**Interactors of HA-tagged full-length influenza A NS1 with F103/M106 and G184 in human HEK293T cells**

Here HEK293T cells expressed HA-tagged full-length NS1 that carries phenylalanine 103 and methionine 106, the residues found in strains that strongly bind CPSF4 and shut off host gene expression. Anti-HA purifications were compared with purifications from cells given transfection reagent only. Glycine 184 is retained, so the CPSF4-binding surface is intact.

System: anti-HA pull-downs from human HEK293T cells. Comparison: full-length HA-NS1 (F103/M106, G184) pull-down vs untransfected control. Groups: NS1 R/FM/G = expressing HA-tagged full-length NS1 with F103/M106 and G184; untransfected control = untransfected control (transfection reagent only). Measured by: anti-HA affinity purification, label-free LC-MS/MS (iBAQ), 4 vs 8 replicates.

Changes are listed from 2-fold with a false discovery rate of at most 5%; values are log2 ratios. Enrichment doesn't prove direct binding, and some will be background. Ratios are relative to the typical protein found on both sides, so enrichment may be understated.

Of 895 proteins tested, 55 were enriched.

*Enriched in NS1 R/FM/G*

| gene | protein | log2 ratio | replicates agreeing |
| --- | --- | --- | --- |
| FIP1L1 | Pre-mRNA 3'-end-processing factor FIP1 | +8.3 | 4/4 |
| CPSF2 | Cleavage and polyadenylation specificity factor subunit 2 | +8.2 | 4/4 |
| WDR33 | pre-mRNA 3' end processing protein WDR33 | +7.7 | 4/4 |
| STAU2 | Double-stranded RNA-binding protein Staufen homolog 2 | +7.6 | 4/4 |
| CPSF3 | Cleavage and polyadenylation specificity factor subunit 3 | +7.0 | 4/4 |
| CPSF4 | Cleavage and polyadenylation specificity factor subunit 4 | +6.9 | 4/4 |
| WDR6 | tRNA (34-2'-O)-methyltransferase regulator WDR6 | +5.9 | 4/4 |
| TUBB2B/TUBB2A | Tubulin beta-2B chain | +5.9 | 4/4 |
| PRKRA | Interferon-inducible double-stranded RNA-dependent protein kinase activator A | +5.8 | 4/4 |
| ADAR | Double-stranded RNA-specific adenosine deaminase | +4.4 | 4/4 |
| ENY2 | Transcription and mRNA export factor ENY2 | +4.4 | 4/4 |
| STRBP | Spermatid perinuclear RNA-binding protein | +3.5 | 4/4 |
| STAU1 | Double-stranded RNA-binding protein Staufen homolog 1 | +3.4 | 4/4 |
| CCAR2 | Cell cycle and apoptosis regulator protein 2 | +3.4 | 4/4 |
| DHX36 | ATP-dependent DNA/RNA helicase DHX36 | +3.3 | 4/4 |
| HSPA1A/HSPA1B | Heat shock 70 kDa protein 1A | +3.3 | 4/4 |
| DAP3 | Small ribosomal subunit protein mS29 | +3.1 | 4/4 |
| IGF2BP2 | Insulin-like growth factor 2 mRNA-binding protein 2 | +2.9 | 4/4 |
| MOV10 | Helicase MOV-10 | +2.8 | 4/4 |
| RTRAF | RNA transcription, translation and transport factor protein | +2.7 | 4/4 |
| HSPH1 | Heat shock protein 105 kDa | +2.5 | 4/4 |
| MEPCE | 7SK snRNA methylphosphate capping enzyme | +2.5 | 4/4 |
| ZFR | Zinc finger RNA-binding protein | +2.4 | 4/4 |
| SMC2 | Structural maintenance of chromosomes protein 2 | +2.4 | 4/4 |
| FARSA | Phenylalanine--tRNA ligase alpha subunit | +2.3 | 4/4 |
| UPF1 | Regulator of nonsense transcripts 1 | +2.2 | 4/4 |
| ILF3 | Interleukin enhancer-binding factor 3 | +2.2 | 4/4 |
| AIFM1 | Apoptosis-inducing factor 1, mitochondrial | +2.1 | 4/4 |
| PRMT1 | Protein arginine N-methyltransferase 1 | +2.0 | 4/4 |
| ILF2 | Interleukin enhancer-binding factor 2 | +1.9 | 4/4 |
| RALY | RNA-binding protein Raly | +1.9 | 4/4 |
| HSPA6 | Heat shock 70 kDa protein 6 | +1.9 | 4/4 |
| HNRNPR | Heterogeneous nuclear ribonucleoprotein R | +1.8 | 4/4 |
| DHX9 | ATP-dependent RNA helicase A | +1.8 | 4/4 |
| SEC24C | Protein transport protein Sec24C | +1.7 | 4/4 |
| DYNLL2/DYNLL1 | Dynein light chain 2, cytoplasmic | +1.7 | 4/4 |
| ELAVL1 | ELAV-like protein 1 | +1.5 | 4/4 |
| TNRC6A | Trinucleotide repeat-containing gene 6A protein | +1.5 | 4/4 |
| HNRNPC | Heterogeneous nuclear ribonucleoproteins C1/C2 | +1.5 | 4/4 |
| HNRNPL | Heterogeneous nuclear ribonucleoprotein L | +1.4 | 4/4 |
| HSPA9 | Stress-70 protein, mitochondrial | +1.3 | 4/4 |
| DDX1 | ATP-dependent RNA helicase DDX1 | +1.3 | 4/4 |
| LARP1 | La-related protein 1 | +1.3 | 4/4 |
| XRN2 | 5'-3' exoribonuclease 2 | +1.2 | 4/4 |
| HSPA8 | Heat shock cognate 71 kDa protein | +1.2 | 4/4 |
| MCM7 | DNA replication licensing factor MCM7 | +1.2 | 4/4 |
| RTCB | RNA-splicing ligase RtcB homolog | +1.2 | 4/4 |

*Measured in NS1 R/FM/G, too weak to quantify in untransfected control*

| gene name | protein | replicates detected |
| --- | --- | --- |
| PIK3R2 | Phosphatidylinositol 3-kinase regulatory subunit beta | 4/4 |
| TARBP2 | RISC-loading complex subunit TARBP2 | 4/4 |
| SAE1 | SUMO-activating enzyme subunit 1 | 4/4 |
| PCID2 | PCI domain-containing protein 2 | 4/4 |
| ADARB1 | Double-stranded RNA-specific editase 1 | 4/4 |
| CSTF1 | Cleavage stimulation factor subunit 1 | 4/4 |
| MCM3AP | Germinal-center associated nuclear protein | 4/4 |
| DICER1 | Endoribonuclease Dicer | 4/4 |

FIP1L1, CPSF2 and WDR33 are the three most enriched proteins, with CPSF3 and CPSF4 close behind, and CSTF1 of the cleavage stimulation factor is detected only with the bait. Double-stranded RNA-binding proteins such as STAU1, STAU2, PRKRA, ADAR and TARBP2 are also enriched, which is consistent with binding by the NS1 RNA-binding domain.